Title: Neurospora crassa rho-1 Rho-type GTPase

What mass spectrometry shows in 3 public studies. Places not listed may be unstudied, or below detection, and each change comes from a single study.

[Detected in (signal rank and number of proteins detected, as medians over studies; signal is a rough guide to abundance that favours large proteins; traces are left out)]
* cultured cells	rank 310 of 3200 (2 studies, 200 to 410)
* mycelium	rank 520 of 3600 (1 study)
* conidia	rank 720 of 3600 (1 study)